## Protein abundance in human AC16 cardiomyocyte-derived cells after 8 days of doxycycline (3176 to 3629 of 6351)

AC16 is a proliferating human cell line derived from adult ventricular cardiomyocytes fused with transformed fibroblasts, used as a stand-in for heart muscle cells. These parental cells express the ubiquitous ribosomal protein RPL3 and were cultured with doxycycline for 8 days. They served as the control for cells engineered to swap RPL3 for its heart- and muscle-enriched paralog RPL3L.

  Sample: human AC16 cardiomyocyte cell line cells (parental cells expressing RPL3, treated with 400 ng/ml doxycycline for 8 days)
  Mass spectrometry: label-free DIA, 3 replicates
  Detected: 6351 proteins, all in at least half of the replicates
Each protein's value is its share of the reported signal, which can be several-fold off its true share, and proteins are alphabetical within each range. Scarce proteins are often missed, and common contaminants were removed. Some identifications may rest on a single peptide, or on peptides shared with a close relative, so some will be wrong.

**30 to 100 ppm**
  AAMDC Mth938 domain-containing protein
  AARS2 Alanine--tRNA ligase, mitochondrial
  AARSD1 Alanyl-tRNA editing protein Aarsd1
  ABRAXAS2 BRISC complex subunit Abraxas 2
  ACOT1 Acyl-coenzyme A thioesterase 1
  ACVR1 Activin receptor type-1
  ADAMDEC1 ADAM DEC1
  AFDN Afadin
  AGL Glycogen debranching enzyme
  AGPAT1 1-acyl-sn-glycerol-3-phosphate acyltransferase alpha
  AIFM2 Ferroptosis suppressor protein 1
  AKR1C3 Aldo-keto reductase family 1 member C3
  AKT1S1 Proline-rich AKT1 substrate 1
  ALAD Delta-aminolevulinic acid dehydratase
  ALDH6A1 Methylmalonate-semialdehyde/malonate-semialdehyde dehydrogenase [acylating], mitochondrial
  ALG5 Dolichyl-phosphate beta-glucosyltransferase
  ANAPC13 Anaphase-promoting complex subunit 13
  ANKRD17 Ankyrin repeat domain-containing protein 17
  ANO10 Anoctamin-10
  APOOL MICOS complex subunit MIC27
  ARFIP1 Arfaptin-1
  ARHGAP18 Rho GTPase-activating protein 18
  ARMC8 Armadillo repeat-containing protein 8
  ARMC9 LisH domain-containing protein ARMC9
  ASCC1 Activating signal cointegrator 1 complex subunit 1
  ASCC2 Activating signal cointegrator 1 complex subunit 2
  ATG4B Cysteine protease ATG4B
  ATG9A Autophagy-related protein 9A
  ATP13A1 Endoplasmic reticulum transmembrane helix translocase
  ATP6V0A1 V-type proton ATPase 116 kDa subunit a 1
  ATPAF1 ATP synthase mitochondrial F1 complex assembly factor 1
  BABAM2 BRISC and BRCA1-A complex member 2
  BCAR1 Breast cancer anti-estrogen resistance protein 1
  BCL7C B-cell CLL/lymphoma 7 protein family member C
  BET1 BET1 homolog
  BICD2 Protein bicaudal D homolog 2
  BIRC6 Dual E2 ubiquitin-conjugating enzyme/E3 ubiquitin-protein ligase BIRC6
  BNIP3 BCL2/adenovirus E1B 19 kDa protein-interacting protein 3
  BPHL Serine hydrolase BPHL
  BRCC3 Lys-63-specific deubiquitinase BRCC36
  BUD23 18S rRNA (guanine-N(7))-methyltransferase
  C11orf54 Ester hydrolase C11orf54
  C8orf82 UPF0598 protein C8orf82
  CACHD1 VWFA and cache domain-containing protein 1
  CASP7 Caspase-7
  CCDC134 Coiled-coil domain-containing protein 134
  CCDC22 Coiled-coil domain-containing protein 22
  CCNA2 Cyclin-A2
  CCNH Cyclin-H
  CD109 CD109 antigen
  CD9 CD9 antigen
  CDC20 Cell division cycle protein 20 homolog
  CDCA8 Borealin
  CDK5RAP2 CDK5 regulatory subunit-associated protein 2
  CDKN2AIP CDKN2A-interacting protein
  CDYL Chromodomain Y-like protein
  CEBPD CCAAT/enhancer-binding protein delta
  CHAF1A Chromatin assembly factor 1 subunit A
  CHMP2B Charged multivesicular body protein 2b
  CHMP7 Charged multivesicular body protein 7
  CHTF18 Chromosome transmission fidelity protein 18 homolog
  CHURC1 Protein Churchill
  CLIP2 CAP-Gly domain-containing linker protein 2
  CLPB Mitochondrial disaggregase
  CNPY4 Protein canopy homolog 4
  CNTNAP1 Contactin-associated protein 1
  COG4 Conserved oligomeric Golgi complex subunit 4
  COMMD2 COMM domain-containing protein 2
  COMMD3 COMM domain-containing protein 3
  COMMD8 COMM domain-containing protein 8
  CORO1A Coronin-1A
  CPPED1 Serine/threonine-protein phosphatase CPPED1
  CPT2 Carnitine O-palmitoyltransferase 2, mitochondrial
  CREB1 Cyclic AMP-responsive element-binding protein 1
  CRIPT Cysteine-rich PDZ-binding protein
  CSNK1D Casein kinase I isoform delta
  CTNNA2 Catenin alpha-2
  CTTNBP2NL CTTNBP2 N-terminal-like protein
  CUL4A Cullin-4A
  CYTH3 Cytohesin-3
  DAPK3 Death-associated protein kinase 3
  DCAF1 DDB1- and CUL4-associated factor 1
  DCTN5 Dynactin subunit 5
  DCTN6 Dynactin subunit 6
  DCUN1D3 DCN1-like protein 3
  DDR2 Discoidin domain-containing receptor 2
  DDX19B ATP-dependent RNA helicase DDX19B
  DDX49 Probable ATP-dependent RNA helicase DDX49
  DHRS7 Dehydrogenase/reductase SDR family member 7
  DLGAP5 Disks large-associated protein 5
  DNPH1 5-hydroxymethyl-dUMP N-hydrolase
  DOHH Deoxyhypusine hydroxylase
  DPP9 Dipeptidyl peptidase 9
  DUSP3 Dual specificity protein phosphatase 3
  DVL2 Segment polarity protein dishevelled homolog DVL-2
  ECM1 Extracellular matrix protein 1
  EED Polycomb protein EED
  ELOA Elongin-A
  ELP2 Elongator complex protein 2
  ELP3 Elongator complex protein 3
  ELP6 Elongator complex protein 6
  EPS8 Epidermal growth factor receptor kinase substrate 8
  EPS8L2 Epidermal growth factor receptor kinase substrate 8-like protein 2
  ERCC6L DNA excision repair protein ERCC-6-like
  ESF1 ESF1 homolog
  EXOC2 Exocyst complex component 2
  EXOC3 Exocyst complex component 3
  EXOC7 Exocyst complex component 7
  FADD FAS-associated death domain protein
  FADS1 Acyl-CoA (8-3)-desaturase
  FAH Fumarylacetoacetase
  FAM114A2 Protein FAM114A2
  FAM135B Protein FAM135B
  FAU Ubiquitin-like FUBI-ribosomal protein eS30 fusion protein
  FBLIM1 Filamin-binding LIM protein 1
  FILIP1L Filamin A-interacting protein 1-like
  FLOT2 Flotillin-2
  FOCAD Focadhesin
  FRMD6 FERM domain-containing protein 6
  FTL Ferritin light chain
  GALM Galactose mutarotase
  GAMT Guanidinoacetate N-methyltransferase
  GCLC Glutamate--cysteine ligase catalytic subunit
  GIT2 ARF GTPase-activating protein GIT2
  GLA Alpha-galactosidase A
  GOLGB1 Golgin subfamily B member 1
  GOSR2 Golgi SNAP receptor complex member 2
  GPATCH11 G patch domain-containing protein 11
  GPC1 Glypican-1
  GPN1 GPN-loop GTPase 1
  GSK3A Glycogen synthase kinase-3 alpha
  GTF2E2 Transcription initiation factor IIE subunit beta
  GTF3C1 General transcription factor 3C polypeptide 1
  GUK1 Guanylate kinase
  GYS1 Glycogen [starch] synthase, muscle
  H1-2 Histone H1.2
  HACD2 Very-long-chain (3R)-3-hydroxyacyl-CoA dehydratase 2
  HAGH Hydroxyacylglutathione hydrolase, mitochondrial
  HARS2 Histidine--tRNA ligase, mitochondrial
  HEG1 Protein HEG homolog 1
  HLA-H Putative HLA class I histocompatibility antigen, alpha chain H
  HMGB3 High mobility group protein B3
  HMGCL Hydroxymethylglutaryl-CoA lyase, mitochondrial
  HMGN4 High mobility group nucleosome-binding domain-containing protein 4
  HSPA4L Heat shock 70 kDa protein 4L
  IFIT5 Interferon-induced protein with tetratricopeptide repeats 5
  IGFBP7 Insulin-like growth factor-binding protein 7
  IKBKG NF-kappa-B essential modulator
  ILVBL 2-hydroxyacyl-CoA lyase 2
  IMPDH1 Inosine-5'-monophosphate dehydrogenase 1
  INCENP Inner centromere protein
  INIP SOSS complex subunit C
  IPO11 Importin-11
  ITGA6 Integrin alpha-6
  JAK1 Tyrosine-protein kinase JAK1
  JUND Transcription factor JunD
  KAT7 Histone acetyltransferase KAT7
  KCTD5 BTB/POZ domain-containing protein KCTD5
  KDSR 3-ketodihydrosphingosine reductase
  KEAP1 Kelch-like ECH-associated protein 1
  KIAA1191 Putative monooxygenase p33MONOX
  KIF1C Kinesin-like protein KIF1C
  KNSTRN Small kinetochore-associated protein
  KRI1 Protein KRI1 homolog
  LAPTM4A Lysosomal-associated transmembrane protein 4A
  LCMT1 Leucine carboxyl methyltransferase 1
  LEO1 RNA polymerase-associated protein LEO1
  LEPROTL1 Leptin receptor overlapping transcript-like 1
  LGMN Legumain
  LRIT3 Leucine-rich repeat, immunoglobulin-like domain and transmembrane domain-containing protein 3
  LSM5 U6 snRNA-associated Sm-like protein LSm5
  MAD1L1 Mitotic spindle assembly checkpoint protein MAD1
  MAP1A Microtubule-associated protein 1A
  MARCHF5 E3 ubiquitin-protein ligase MARCHF5
  MBD1 Methyl-CpG-binding domain protein 1
  MCFD2 Multiple coagulation factor deficiency protein 2
  MDP1 Magnesium-dependent phosphatase 1
  MED1 Mediator of RNA polymerase II transcription subunit 1
  MED17 Mediator of RNA polymerase II transcription subunit 17
  MED18 Mediator of RNA polymerase II transcription subunit 18
  MED31 Mediator of RNA polymerase II transcription subunit 31
  MEST Mesoderm-specific transcript homolog protein
  METTL3 N(6)-adenosine-methyltransferase catalytic subunit METTL3
  MFN2 Mitofusin-2
  MORF4L1 Mortality factor 4-like protein 1
  MPHOSPH6 M-phase phosphoprotein 6
  MPP1 55 kDa erythrocyte membrane protein
  MPST 3-mercaptopyruvate sulfurtransferase
  MRPL15 Large ribosomal subunit protein uL15m
  MRPL23 Large ribosomal subunit protein uL23m
  MRPL38 Large ribosomal subunit protein mL38
  MRPL9 Large ribosomal subunit protein bL9m
  MRPS25 Small ribosomal subunit protein mS25
  MT1E Metallothionein-1E
  MTOR Serine/threonine-protein kinase mTOR
  MYO1E Unconventional myosin-Ie
  NAA20 N-alpha-acetyltransferase 20
  NAA25 N-alpha-acetyltransferase 25, NatB auxiliary subunit
  NDE1 Nuclear distribution protein nudE homolog 1
  NDUFAF3 NADH dehydrogenase [ubiquinone] 1 alpha subcomplex assembly factor 3
  NDUFAF5 Arginine-hydroxylase NDUFAF5, mitochondrial
  NDUFB7 NADH dehydrogenase [ubiquinone] 1 beta subcomplex subunit 7
  NELFA Negative elongation factor A
  NELFCD Negative elongation factor C/D
  NEMP1 Nuclear envelope integral membrane protein 1
  NIPSNAP2 Protein NipSnap homolog 2
  NOL10 Nucleolar protein 10
  NRF1 Nuclear respiratory factor 1
  NRP1 Neuropilin-1
  NT5C 5'(3')-deoxyribonucleotidase, cytosolic type
  NT5C2 Cytosolic purine 5'-nucleotidase
  NUDT1 Oxidized purine nucleoside triphosphate hydrolase
  NUDT4/NUDT4B Diphosphoinositol polyphosphate phosphohydrolase 2
  ORC5 Origin recognition complex subunit 5
  OSGEP tRNA N6-adenosine threonylcarbamoyltransferase
  OSTF1 Osteoclast-stimulating factor 1
  OTUD6B Deubiquitinase OTUD6B
  OXR1 Oxidation resistance protein 1
  PBRM1 Protein polybromo-1
  PDGFRB Platelet-derived growth factor receptor beta
  PDPR Pyruvate dehydrogenase phosphatase regulatory subunit, mitochondrial
  PEX14 Peroxisomal membrane protein PEX14
  PI4K2A Phosphatidylinositol 4-kinase type 2-alpha
  PIGK GPI-anchor transamidase
  PIGS GPI-anchor transamidase component PIGS
  PIK3C3 Phosphatidylinositol 3-kinase catalytic subunit type 3
  PIK3R4 Phosphoinositide 3-kinase regulatory subunit 4
  PLAUR Urokinase plasminogen activator surface receptor
  PLCB3 1-phosphatidylinositol 4,5-bisphosphate phosphodiesterase beta-3
  PLEKHO2 Pleckstrin homology domain-containing family O member 2
  PNKD Probable thioesterase PNKD
  POLR1E DNA-directed RNA polymerase I subunit RPA49
  POLR2J DNA-directed RNA polymerase II subunit RPB11-a
  POMK Protein O-mannose kinase
  POP1 Ribonucleases P/MRP protein subunit POP1
  PPHLN1 Periphilin-1
  PPP4R3A Serine/threonine-protein phosphatase 4 regulatory subunit 3A
  PPP6R1 Serine/threonine-protein phosphatase 6 regulatory subunit 1
  PPWD1 Peptidylprolyl isomerase domain and WD repeat-containing protein 1
  PRCP Lysosomal Pro-X carboxypeptidase
  PRKAB1 5'-AMP-activated protein kinase subunit beta-1
  PRKCI Protein kinase C iota type
  PRPF38B Pre-mRNA-splicing factor 38B
  PSMG3 Proteasome assembly chaperone 3
  PSPH Phosphoserine phosphatase
  PTGFRN Prostaglandin F2 receptor negative regulator
  PUM2 Pumilio homolog 2
  PUS1 Pseudouridylate synthase 1 homolog
  RABEP1 Rab GTPase-binding effector protein 1
  RABGEF1 Rab5 GDP/GTP exchange factor
  RABL6 Rab-like protein 6
  RANBP9 Ran-binding protein 9
  RASA1 Ras GTPase-activating protein 1
  RBBP9 Serine hydrolase RBBP9
  RBM15 RNA-binding protein 15
  RBM27 RNA-binding protein 27
  RFT1 Man(5)GlcNAc(2)-PP-dolichol translocation protein RFT1
  RHOT2 Mitochondrial Rho GTPase 2
  RIMOC1 RAB7A-interacting MON1-CCZ1 complex subunit 1
  RING1 E3 ubiquitin-protein ligase RING1
  RIOK2 Serine/threonine-protein kinase RIO2
  RIPK1 Receptor-interacting serine/threonine-protein kinase 1
  RMDN1 Regulator of microtubule dynamics protein 1
  RNF126 E3 ubiquitin-protein ligase RNF126
  RNF181 E3 ubiquitin-protein ligase RNF181
  RNF2 E3 ubiquitin-protein ligase RING2
  RNF25 E3 ubiquitin-protein ligase RNF25
  RPF1 Ribosome production factor 1
  RPP25L Ribonuclease P protein subunit p25-like protein
  RPP40 Ribonuclease P protein subunit p40
  RUFY1 RUN and FYVE domain-containing protein 1
  SAAL1 Protein SAAL1
  SCD5 Stearoyl-CoA desaturase 5
  SDC4 Syndecan-4
  SDF2 Stromal cell-derived factor 2
  SELENOI Ethanolaminephosphotransferase 1
  SEPTIN6 Septin-6
  SETD7 Histone-lysine N-methyltransferase SETD7
  SGTB Small glutamine-rich tetratricopeptide repeat-containing protein beta
  SH3KBP1 SH3 domain-containing kinase-binding protein 1
  SIN3A Paired amphipathic helix protein Sin3a
  SLC12A4 Solute carrier family 12 member 4
  SLC30A1 Proton-coupled zinc antiporter SLC30A1
  SLC35B1 Solute carrier family 35 member B1
  SLC38A1 Sodium-coupled neutral amino acid symporter 1
  SLC38A2 Sodium-coupled neutral amino acid symporter 2
  SLC7A6 Y+L amino acid transporter 2
  SLC9A6 Sodium/hydrogen exchanger 6
  SMAD1 Mothers against decapentaplegic homolog 1
  SMAD2 Mothers against decapentaplegic homolog 2
  SMAP2 Stromal membrane-associated protein 2
  SMARCD2 SWI/SNF-related matrix-associated actin-dependent regulator of chromatin subfamily D member 2
  SMIM11 Small integral membrane protein 11
  SMN1 Survival motor neuron protein
  SOAT1 Sterol O-acyltransferase 1
  SPIN1 Spindlin-1
  SPNS1 Protein spinster homolog 1
  SQLE Squalene monooxygenase
  SREK1 Splicing regulatory glutamine/lysine-rich protein 1
  SRGAP2 SLIT-ROBO Rho GTPase-activating protein 2
  SRSF4 Serine/arginine-rich splicing factor 4
  SSNA1 Microtubule nucleation factor SSNA1
  STAT2 Signal transducer and activator of transcription 2
  STEEP1 STING ER exit protein
  STRN3 Striatin-3
  STUB1 E3 ubiquitin-protein ligase CHIP
  SUPT4H1 Transcription elongation factor SPT4
  SYMPK Symplekin
  TAOK1 Serine/threonine-protein kinase TAO1
  TATDN1 Deoxyribonuclease TATDN1
  TBL1XR1 F-box-like/WD repeat-containing protein TBL1XR1
  TERF2IP Telomeric repeat-binding factor 2-interacting protein 1
  THAP12 52 kDa repressor of the inhibitor of the protein kinase
  THG1L Probable tRNA(His) guanylyltransferase
  THOC7 THO complex subunit 7
  THUMPD3 tRNA (guanine(6)-N(2))-methyltransferase THUMP3
  TIMM21 Mitochondrial import inner membrane translocase subunit Tim21
  TIMM9 Mitochondrial import inner membrane translocase subunit Tim9
  TMEM106B Transmembrane protein 106B
  TMEM41A Transmembrane protein 41A
  TMEM87A Transmembrane protein 87A
  TNS3 Tensin-3
  TPP1 Tripeptidyl-peptidase 1
  TPST2 Protein-tyrosine sulfotransferase 2
  TRAF2 TNF receptor-associated factor 2
  TRAPPC1 Trafficking protein particle complex subunit 1
  TRAPPC2L Trafficking protein particle complex subunit 2-like protein
  TRIM56 E3 ubiquitin-protein ligase TRIM56
  TRIP4 Activating signal cointegrator 1
  TRMT1 tRNA (guanine(26)-N(2))-dimethyltransferase
  TRUB1 Pseudouridylate synthase TRUB1
  TUBGCP2 Gamma-tubulin complex component 2
  TUFT1 Tuftelin
  TXNL4A Thioredoxin-like protein 4A
  TXNRD2 Thioredoxin reductase 2, mitochondrial
  UACA Uveal autoantigen with coiled-coil domains and ankyrin repeats
  UBE2G2 Ubiquitin-conjugating enzyme E2 G2
  UBXN6 UBX domain-containing protein 6
  UQCC1 Ubiquinol-cytochrome c reductase complex assembly factor 1
  USP24 Ubiquitin carboxyl-terminal hydrolase 24
  USP47 Ubiquitin carboxyl-terminal hydrolase 47
  UTP20 Small subunit processome component 20 homolog
  UTP6 U3 small nucleolar RNA-associated protein 6 homolog
  VAC14 Protein VAC14 homolog
  VCPIP1 Deubiquitinating protein VCPIP1
  VPS33A Vacuolar protein sorting-associated protein 33A
  WAC WW domain-containing adapter protein with coiled-coil
  WDR33 pre-mRNA 3' end processing protein WDR33
  WLS Protein wntless homolog
  XAB2 Pre-mRNA-splicing factor SYF1
  YIPF6 Protein YIPF6
  YME1L1 ATP-dependent zinc metalloprotease YME1L1
  ZC3HAV1L Zinc finger CCCH-type antiviral protein 1-like
  ZC3HC1 Zinc finger C3HC-type protein 1
  ZNF148 Zinc finger protein 148
  ZNF512 Zinc finger protein 512
  ZNF598 E3 ubiquitin-protein ligase ZNF598
  ZWILCH Protein zwilch homolog

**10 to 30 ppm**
  ABHD12 Lysophosphatidylserine lipase ABHD12
  ABHD14B Putative protein-lysine deacylase ABHD14B
  ACOT13 Acyl-coenzyme A thioesterase 13
  ACTR10 Actin-related protein 10
  ADAM10 Disintegrin and metalloproteinase domain-containing protein 10
  APPL1 DCC-interacting protein 13-alpha
  ARHGAP35 Rho GTPase-activating protein 35
  ATAD3B ATPase family AAA domain-containing protein 3B
  ATP2C1 Calcium-transporting ATPase type 2C member 1
  BCAM Basal cell adhesion molecule
  CANT1 Soluble calcium-activated nucleotidase 1
  CDC40 Pre-mRNA-processing factor 17
  CDC42BPB Serine/threonine-protein kinase MRCK beta
  CENPB Major centromere autoantigen B
  CYBC1 Cytochrome b-245 chaperone 1
  DCPS m7GpppX diphosphatase
  DENND10 DENN domain-containing protein 10
  DIDO1 Death-inducer obliterator 1
  DNAJC19 Mitochondrial import inner membrane translocase subunit TIM14
  ECE1 Endothelin-converting enzyme 1
  EIF4ENIF1 Eukaryotic translation initiation factor 4E transporter
  ERCC2 General transcription and DNA repair factor IIH helicase subunit XPD
  ERI3 ERI1 exoribonuclease 3
  EXOC6B Exocyst complex component 6B
  FANCI Fanconi anemia group I protein
  FAP Prolyl endopeptidase FAP
  FCF1 rRNA-processing protein FCF1 homolog
  FNTB Protein farnesyltransferase subunit beta
  FRG1 Protein FRG1
  GCDH Glutaryl-CoA dehydrogenase, mitochondrial
  GNL2 Nucleolar GTP-binding protein 2
  GOSR1 Golgi SNAP receptor complex member 1
  GPN3 GPN-loop GTPase 3
  GPX4 Phospholipid hydroperoxide glutathione peroxidase GPX4
  GTF2H2/GTF2H2C General transcription factor IIH subunit 2
  H2AX Histone H2AX
  HDHD2 Haloacid dehalogenase-like hydrolase domain-containing protein 2
  INTS11 Integrator complex subunit 11
  IVNS1ABP Influenza virus NS1A-binding protein
  KIF15 Kinesin-like protein KIF15
  KIN DNA/RNA-binding protein KIN17
  KTI12 Protein KTI12 homolog
  LTN1 E3 ubiquitin-protein ligase listerin
  MANBAL Protein MANBAL
  MB21D2 Nucleotidyltransferase MB21D2
  MED8 Mediator of RNA polymerase II transcription subunit 8
  MET Hepatocyte growth factor receptor
  MGME1 Mitochondrial genome maintenance exonuclease 1
  MINDY3 Ubiquitin carboxyl-terminal hydrolase MINDY-3
  MMADHC Cobalamin trafficking protein CblD
  MRPL16 Large ribosomal subunit protein uL16m
  MRPL40 Large ribosomal subunit protein mL40
  MRPL41 Large ribosomal subunit protein mL41
  MRPL49 Large ribosomal subunit protein mL49
  NABP1 SOSS complex subunit B2
  NAF1 H/ACA ribonucleoprotein complex non-core subunit NAF1
  NAPG Gamma-soluble NSF attachment protein
  NAV1 Neuron navigator 1
  NGDN Neuroguidin
  NHEJ1 Non-homologous end-joining factor 1
  NLE1 Notchless protein homolog 1
  NOP14 Nucleolar protein 14
  NOP9 Nucleolar protein 9
  ORC2 Origin recognition complex subunit 2
  PLK1 Serine/threonine-protein kinase PLK1
  PPFIA1 Liprin-alpha-1
  QSOX2 Sulfhydryl oxidase 2
  RAB12 Ras-related protein Rab-12
  RAB23 Ras-related protein Rab-23
  RAB27A Ras-related protein Rab-27A
  RAB27B Ras-related protein Rab-27B
  RBM34 RNA-binding protein 34
  RELA Transcription factor p65
  RELCH RAB11-binding protein RELCH
  RETREG2 Reticulophagy regulator 2
  RFLNA Refilin-A
  RNF7 RING-box protein 2
  RRAGA Ras-related GTP-binding protein A
  RRP7A Ribosomal RNA-processing protein 7 homolog A
  RWDD4 RWD domain-containing protein 4
  SERINC3 Serine incorporator 3
  SH3GLB2 Endophilin-B2
  SLC16A2 Monocarboxylate transporter 8
  STAMBP STAM-binding protein
  TCP11L1 T-complex protein 11-like protein 1
  TMEM237 Transmembrane protein 237
  TRIM33 E3 ubiquitin-protein ligase TRIM33
  TTC27 Tetratricopeptide repeat protein 27
  TTI2 TELO2-interacting protein 2
  UBIAD1 UbiA prenyltransferase domain-containing protein 1
  VPS37A Vacuolar protein sorting-associated protein 37A
  VPS53 Vacuolar protein sorting-associated protein 53 homolog
  VTI1A Vesicle transport through interaction with t-SNAREs homolog 1A
  WTAP Pre-mRNA-splicing regulator WTAP
  XRCC4 DNA repair protein XRCC4
  ZNF579 Zinc finger protein 579